**Proteome of human Kasumi-1 acute myeloid leukemia cells [1-257 of 5925]**

Kasumi-1 is a human acute myeloid leukemia cell line with the t(8;21) translocation, which produces the RUNX1-RUNX1T1 (AML1-ETO) fusion transcription factor. Whole-cell lysates of cultured cells were analysed by label-free mass spectrometry within a panel of leukemia lines.

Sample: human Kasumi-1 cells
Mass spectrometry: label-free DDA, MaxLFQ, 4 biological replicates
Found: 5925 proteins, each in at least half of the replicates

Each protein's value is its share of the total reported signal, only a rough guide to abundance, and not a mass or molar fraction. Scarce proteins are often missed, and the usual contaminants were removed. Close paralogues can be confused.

| gene name | name | abundance (%) |
| --- | --- | --- |
| MPO | Myeloperoxidase | 1.4 |
| ACTG1 | Actin, cytoplasmic 2 | 1.2 |
| EEF1A1/EEF1A1P5 | Elongation factor 1-alpha 1 | 1.2 |
| HSP90AB1 | Heat shock protein HSP 90-beta | 1.1 |
| GAPDH | Glyceraldehyde-3-phosphate dehydrogenase | 0.99 |
| CALR | Calreticulin | 0.96 |
| H2AC18/H2AC20 | Histone H2A type 2-A | 0.93 |
| H2BC4/H2BC12/H2BC12L/… | Histone H2B type 1-C/E/F/G/I | 0.92 |
| HSPD1 | 60 kDa heat shock protein, mitochondrial | 0.74 |
| TUBB | Tubulin beta chain | 0.73 |
| TUBA1B | Tubulin alpha-1B chain | 0.72 |
| ENO1 | Alpha-enolase | 0.69 |
| HSPA8 | Heat shock cognate 71 kDa protein | 0.62 |
| HSPA5 | Endoplasmic reticulum chaperone BiP | 0.61 |
| P4HB | Protein disulfide-isomerase | 0.59 |
| EEF2 | Elongation factor 2 | 0.54 |
| HSP90B1 | Endoplasmin | 0.49 |
| HNRNPA2B1 | Heterogeneous nuclear ribonucleoproteins A2/B1 | 0.46 |
| PGK1 | Phosphoglycerate kinase 1 | 0.46 |
| PRKDC | DNA-dependent protein kinase catalytic subunit | 0.46 |
| NPM1 | Nucleophosmin | 0.45 |
| H4C1 | Histone H4 | 0.44 |
| TPI1 | Triosephosphate isomerase | 0.4 |
| PRDX1 | Peroxiredoxin-1 | 0.4 |
| ATP5F1B | ATP synthase F(1) complex subunit beta, mitochondrial | 0.39 |
| ALDOA | Fructose-bisphosphate aldolase A | 0.39 |
| HSP90AA1 | Heat shock protein HSP 90-alpha | 0.39 |
| HSPA9 | Stress-70 protein, mitochondrial | 0.37 |
| MYH9 | Myosin-9 | 0.37 |
| PKM | Pyruvate kinase PKM | 0.36 |
| HNRNPU | Heterogeneous nuclear ribonucleoprotein U | 0.36 |
| ATP5F1A | ATP synthase F(1) complex subunit alpha, mitochondrial | 0.33 |
| PPIA | Peptidyl-prolyl cis-trans isomerase A | 0.33 |
| FASN | Fatty acid synthase | 0.32 |
| LDHA | L-lactate dehydrogenase A chain | 0.31 |
| HNRNPK | Heterogeneous nuclear ribonucleoprotein K | 0.31 |
| CANX | Calnexin | 0.3 |
| CLTC | Clathrin heavy chain 1 | 0.29 |
| LDHB | L-lactate dehydrogenase B chain | 0.29 |
| NCL | Nucleolin | 0.29 |
| CFL1 | Cofilin-1 | 0.29 |
| MSN | Moesin | 0.29 |
| GANAB | Neutral alpha-glucosidase AB | 0.27 |
| HNRNPM | Heterogeneous nuclear ribonucleoprotein M | 0.26 |
| H3C15 | Histone H3.2 | 0.26 |
| MDH2 | Malate dehydrogenase, mitochondrial | 0.26 |
| LRPPRC | Leucine-rich PPR motif-containing protein, mitochondrial | 0.26 |
| NME2 | Nucleoside diphosphate kinase B | 0.25 |
| ANXA6 | Annexin | 0.25 |
| GPI | Glucose-6-phosphate isomerase | 0.24 |
| TKT | Transketolase | 0.24 |
| HNRNPA1 | Heterogeneous nuclear ribonucleoprotein A1 | 0.24 |
| ARHGDIB | Rho GDP-dissociation inhibitor 2 | 0.24 |
| H1-2 | Histone H1.2 | 0.23 |
| CCT8 | T-complex protein 1 subunit theta | 0.22 |
| STIP1 | Stress-induced-phosphoprotein 1 | 0.22 |
| STMN1 | Stathmin | 0.21 |
| PAICS | Bifunctional phosphoribosylaminoimidazole carboxylase/phosphoribosylaminoimidazole succinocarboxamide synthetase | 0.21 |
| CCT2 | T-complex protein 1 subunit beta | 0.21 |
| HNRNPC | Heterogeneous nuclear ribonucleoproteins C1/C2 | 0.21 |
| LMNB1 | Lamin-B1 | 0.21 |
| SERPINB1 | Leukocyte elastase inhibitor | 0.21 |
| VCP | Transitional endoplasmic reticulum ATPase | 0.21 |
| IMPDH2 | Inosine-5'-monophosphate dehydrogenase 2 | 0.21 |
| FKBP4 | Peptidyl-prolyl cis-trans isomerase FKBP4 | 0.2 |
| PDIA3 | Protein disulfide-isomerase A3 | 0.2 |
| UBA1 | Ubiquitin-like modifier-activating enzyme 1 | 0.2 |
| HNRNPL | Heterogeneous nuclear ribonucleoprotein L | 0.2 |
| RPL3 | Large ribosomal subunit protein uL3 | 0.2 |
| CCT3 | T-complex protein 1 subunit gamma | 0.19 |
| PGD | 6-phosphogluconate dehydrogenase, decarboxylating | 0.19 |
| GDI2 | Rab GDP dissociation inhibitor beta | 0.19 |
| EEF1G | Elongation factor 1-gamma | 0.19 |
| TPM3 | Tropomyosin alpha-3 chain | 0.19 |
| KPNB1 | Importin subunit beta-1 | 0.19 |
| TLN1 | Talin-1 | 0.19 |
| SOD1 | Superoxide dismutase [Cu-Zn] | 0.19 |
| MTHFD1 | C-1-tetrahydrofolate synthase, cytoplasmic | 0.19 |
| DHX9 | ATP-dependent RNA helicase A | 0.18 |
| RPS27A | Ubiquitin-ribosomal protein eS31 fusion protein | 0.18 |
| PGAM1 | Phosphoglycerate mutase 1 | 0.18 |
| SLC25A6 | ADP/ATP translocase 3 | 0.18 |
| SPTAN1 | Spectrin alpha chain, non-erythrocytic 1 | 0.18 |
| GSN | Gelsolin | 0.18 |
| MACROH2A1 | Core histone macro-H2A.1 | 0.18 |
| TRIM28 | Transcription intermediary factor 1-beta | 0.18 |
| RPN1 | Dolichyl-diphosphooligosaccharide--protein glycosyltransferase subunit 1 | 0.18 |
| CCT4 | T-complex protein 1 subunit delta | 0.17 |
| PTBP1 | Polypyrimidine tract-binding protein 1 | 0.17 |
| FSCN1 | Fascin | 0.17 |
| RPS4X | Small ribosomal subunit protein eS4, X isoform | 0.17 |
| PHB1 | Prohibitin 1 | 0.17 |
| DYNC1H1 | Cytoplasmic dynein 1 heavy chain 1 | 0.17 |
| RAN | GTP-binding nuclear protein Ran | 0.17 |
| PRDX6 | Peroxiredoxin-6 | 0.17 |
| CCT5 | T-complex protein 1 subunit epsilon | 0.17 |
| RPS3A | Small ribosomal subunit protein eS1 | 0.17 |
| PDIA6 | Protein disulfide-isomerase A6 | 0.17 |
| RPL4 | Large ribosomal subunit protein uL4 | 0.17 |
| PEBP1 | Phosphatidylethanolamine-binding protein 1 | 0.16 |
| CCT6A | T-complex protein 1 subunit zeta | 0.16 |
| DDX5 | Probable ATP-dependent RNA helicase DDX5 | 0.16 |
| ACTN4 | Alpha-actinin-4 | 0.16 |
| PFN1 | Profilin-1 | 0.16 |
| EIF3A | Eukaryotic translation initiation factor 3 subunit A | 0.16 |
| RPL6 | Large ribosomal subunit protein eL6 | 0.16 |
| TCP1 | T-complex protein 1 subunit alpha | 0.16 |
| VDAC2 | Non-selective voltage-gated ion channel VDAC2 | 0.16 |
| TXN | Thioredoxin | 0.16 |
| SPTBN1 | Spectrin beta chain, non-erythrocytic 1 | 0.15 |
| IDH2 | Isocitrate dehydrogenase [NADP], mitochondrial | 0.15 |
| HNRNPH1 | Heterogeneous nuclear ribonucleoprotein H | 0.15 |
| HNRNPR | Heterogeneous nuclear ribonucleoprotein R | 0.15 |
| SFPQ | Splicing factor, proline- and glutamine-rich | 0.15 |
| CAT | Catalase | 0.15 |
| RPS3 | Small ribosomal subunit protein uS3 | 0.15 |
| EIF4A1 | Eukaryotic initiation factor 4A-I | 0.15 |
| CSE1L | Exportin-2 | 0.14 |
| H1-5 | Histone H1.5 | 0.14 |
| SERBP1 | SERPINE1 mRNA-binding protein 1 | 0.14 |
| SET | Protein SET | 0.14 |
| PDIA4 | Protein disulfide-isomerase A4 | 0.14 |
| PA2G4 | Proliferation-associated protein 2G4 | 0.14 |
| YWHAE | 14-3-3 protein epsilon | 0.14 |
| VDAC1 | Non-selective voltage-gated ion channel VDAC1 | 0.14 |
| EEF1D | Elongation factor 1-delta | 0.14 |
| RBBP4 | Histone-binding protein RBBP4 | 0.14 |
| MCM6 | DNA replication licensing factor MCM6 | 0.14 |
| RPL7A | Large ribosomal subunit protein eL8 | 0.14 |
| PARP1 | Poly [ADP-ribose] polymerase 1 | 0.14 |
| CCT7 | T-complex protein 1 subunit eta | 0.14 |
| HNRNPA3 | Heterogeneous nuclear ribonucleoprotein A3 | 0.14 |
| KHSRP | Far upstream element-binding protein 2 | 0.13 |
| NONO | Non-POU domain-containing octamer-binding protein | 0.13 |
| MCM3 | DNA replication licensing factor MCM3 | 0.13 |
| PABPC1 | Polyadenylate-binding protein 1 | 0.13 |
| ILF3 | Interleukin enhancer-binding factor 3 | 0.13 |
| TUBB4B | Tubulin beta-4B chain | 0.13 |
| PRDX3 | Thioredoxin-dependent peroxide reductase, mitochondrial | 0.13 |
| ACLY | ATP-citrate synthase | 0.13 |
| DDX21 | Nucleolar RNA helicase 2 | 0.13 |
| MATR3 | Matrin-3 | 0.13 |
| RPL8 | Large ribosomal subunit protein uL2 | 0.13 |
| RACK1 | Small ribosomal subunit protein RACK1 | 0.13 |
| HNRNPD | Heterogeneous nuclear ribonucleoprotein D0 | 0.13 |
| PCBP1 | Poly(rC)-binding protein 1 | 0.13 |
| PPA1 | Inorganic pyrophosphatase | 0.13 |
| CORO1A | Coronin-1A | 0.12 |
| DDX39B | Spliceosome RNA helicase DDX39B | 0.12 |
| PARK7 | Parkinson disease protein 7 | 0.12 |
| EPRS1 | Bifunctional glutamate/proline--tRNA ligase | 0.12 |
| RPS5 | Small ribosomal subunit protein uS7 | 0.12 |
| RPLP2 | Large ribosomal subunit protein P2 | 0.12 |
| HSPA1A | Heat shock 70 kDa protein 1A | 0.12 |
| RPL15 | Large ribosomal subunit protein eL15 | 0.12 |
| HSPA4 | Heat shock 70 kDa protein 4 | 0.12 |
| RPL7 | Large ribosomal subunit protein uL30 | 0.12 |
| PPIB | Peptidyl-prolyl cis-trans isomerase B | 0.12 |
| IMMT | MICOS complex subunit MIC60 | 0.12 |
| RPS2 | Small ribosomal subunit protein uS5 | 0.12 |
| MOB4 | MOB-like protein phocein | 0.12 |
| RPL12 | Large ribosomal subunit protein uL11 | 0.12 |
| GCN1 | Stalled ribosome sensor GCN1 | 0.12 |
| HYOU1 | Hypoxia up-regulated protein 1 | 0.12 |
| HNRNPA0 | Heterogeneous nuclear ribonucleoprotein A0 | 0.12 |
| SYNCRIP | Heterogeneous nuclear ribonucleoprotein Q | 0.12 |
| PHB2 | Prohibitin-2 | 0.12 |
| XRCC6 | X-ray repair cross-complementing protein 6 | 0.12 |
| RPLP0/RPLP0P6 | Large ribosomal subunit protein uL10 | 0.11 |
| SND1 | Staphylococcal nuclease domain-containing protein 1 | 0.11 |
| RPL11 | Large ribosomal subunit protein uL5 | 0.11 |
| TMSB4X | Thymosin beta-4 | 0.11 |
| GLUD1 | Glutamate dehydrogenase 1, mitochondrial | 0.11 |
| PYGL | Glycogen phosphorylase, liver form | 0.11 |
| RPL17 | Large ribosomal subunit protein uL22 | 0.11 |
| SNRNP200 | U5 small nuclear ribonucleoprotein 200 kDa helicase | 0.11 |
| YWHAZ | 14-3-3 protein zeta/delta | 0.11 |
| TUFM | Elongation factor Tu, mitochondrial | 0.11 |
| FLNA | Filamin-A | 0.11 |
| PRTN3 | Myeloblastin | 0.11 |
| ACAT1 | Acetyl-CoA acetyltransferase, mitochondrial | 0.11 |
| GSTP1 | Glutathione S-transferase P | 0.11 |
| XRCC5 | X-ray repair cross-complementing protein 5 | 0.11 |
| NAP1L1 | Nucleosome assembly protein 1-like 1 | 0.11 |
| GART | Trifunctional purine biosynthetic protein adenosine-3 | 0.1 |
| DNAJA2 | DnaJ homolog subfamily A member 2 | 0.1 |
| MCM7 | DNA replication licensing factor MCM7 | 0.1 |
| RPSA | Small ribosomal subunit protein uS2 | 0.1 |
| HSPE1 | 10 kDa heat shock protein, mitochondrial | 0.1 |
| RPL10A | Large ribosomal subunit protein uL1 | 0.1 |
| HNRNPF | Heterogeneous nuclear ribonucleoprotein F | 0.1 |
| RPS19 | Small ribosomal subunit protein eS19 | 0.1 |
| RPL5 | Large ribosomal subunit protein uL18 | 0.1 |
| PPP2R1A | Serine/threonine-protein phosphatase 2A 65 kDa regulatory subunit A alpha isoform | 0.1 |
| PRKCSH | Glucosidase 2 subunit beta | 0.1 |
| MCM4 | DNA replication licensing factor MCM4 | 0.099 |
| EIF5A/EIF5AL1 | Eukaryotic translation initiation factor 5A-1 | 0.099 |
| ETFA | Electron transfer flavoprotein subunit alpha, mitochondrial | 0.099 |
| SSB | Lupus La protein | 0.099 |
| NUMA1 | Nuclear mitotic apparatus protein 1 | 0.099 |
| ANP32A | Acidic leucine-rich nuclear phosphoprotein 32 family member A | 0.098 |
| TALDO1 | Transaldolase | 0.093 |
| PRPF8 | Pre-mRNA-processing-splicing factor 8 | 0.093 |
| RPL13 | Large ribosomal subunit protein eL13 | 0.093 |
| CAP1 | Adenylyl cyclase-associated protein 1 | 0.093 |
| CAD | Multifunctional protein CAD | 0.093 |
| DDX17 | Probable ATP-dependent RNA helicase DDX17 | 0.093 |
| IQGAP1 | Ras GTPase-activating-like protein IQGAP1 | 0.093 |
| ATP1A1 | Sodium/potassium-transporting ATPase subunit alpha-1 | 0.093 |
| IARS1 | Isoleucine--tRNA ligase, cytoplasmic | 0.093 |
| CKB | Creatine kinase B-type | 0.092 |
| RANBP2 | E3 SUMO-protein ligase RanBP2 | 0.092 |
| ANXA2/ANXA2P2 | Annexin A2 | 0.091 |
| ALDH18A1 | Delta-1-pyrroline-5-carboxylate synthase | 0.091 |
| OLA1 | Obg-like ATPase 1 | 0.091 |
| HADHA | Trifunctional enzyme subunit alpha, mitochondrial | 0.091 |
| SF3B1 | Splicing factor 3B subunit 1 | 0.09 |
| MIF | Macrophage migration inhibitory factor | 0.09 |
| H2AC11/H2AC14/H2AC12/… | Histone H2A type 1 | 0.089 |
| NNT | NAD(P) transhydrogenase, mitochondrial | 0.088 |
| ACTC1/ACTA1 | Actin, alpha cardiac muscle 1 | 0.088 |
| APEX1 | DNA repair nuclease/redox regulator APEX1 | 0.087 |
| MCM2 | DNA replication licensing factor MCM2 | 0.085 |
| MAN2B1 | Lysosomal alpha-mannosidase | 0.085 |
| MCM5 | DNA replication licensing factor MCM5 | 0.085 |
| RPS9 | Small ribosomal subunit protein uS4 | 0.084 |
| ARHGDIA | Rho GDP-dissociation inhibitor 1 | 0.084 |
| DARS1 | Aspartate--tRNA ligase, cytoplasmic | 0.084 |
| SRSF1 | Serine/arginine-rich splicing factor 1 | 0.083 |
| SHMT2 | Serine hydroxymethyltransferase, mitochondrial | 0.083 |
| NASP | Nuclear autoantigenic sperm protein | 0.083 |
| RBMX | RNA-binding motif protein, X chromosome | 0.083 |
| VARS1 | Valine--tRNA ligase | 0.082 |
| RPL18 | Large ribosomal subunit protein eL18 | 0.082 |
| HSPB1 | Heat shock protein beta-1 | 0.082 |
| FBL | rRNA 2'-O-methyltransferase fibrillarin | 0.082 |
| GSTO1 | Glutathione S-transferase omega-1 | 0.082 |
| HMGB2 | High mobility group protein B2 | 0.082 |
| RPN2 | Dolichyl-diphosphooligosaccharide--protein glycosyltransferase subunit 2 | 0.082 |
| FABP5 | Fatty acid-binding protein 5 | 0.082 |
| PTMA | Prothymosin alpha | 0.081 |
| CAPZB | F-actin-capping protein subunit beta | 0.081 |
| HMGB1/HMGB1P1 | High mobility group protein B1 | 0.081 |
| IPO5 | Importin-5 | 0.081 |
| TAGLN2 | Transgelin-2 | 0.08 |
| AHCY | Adenosylhomocysteinase | 0.08 |
| PCNA | Proliferating cell nuclear antigen | 0.08 |
| RPL26 | Large ribosomal subunit protein uL24 | 0.079 |
| EIF3C/EIF3CL | Eukaryotic translation initiation factor 3 subunit C | 0.079 |
| PTGES3 | Prostaglandin E synthase 3 | 0.079 |
| RPS10-NUDT3 | Small ribosomal subunit protein eS10 | 0.079 |
| SMC3 | Structural maintenance of chromosomes protein 3 | 0.079 |
| PHGDH | D-3-phosphoglycerate dehydrogenase | 0.079 |
| HUWE1 | E3 ubiquitin-protein ligase HUWE1 | 0.079 |
| YWHAG | 14-3-3 protein gamma | 0.078 |
| CHD4 | Chromodomain-helicase-DNA-binding protein 4 | 0.078 |
| RPS7 | Small ribosomal subunit protein eS7 | 0.078 |

Myeloperoxidase heads the list, as expected for a myeloblastic line with granulocytic features. Calreticulin and other ER chaperones are also prominent.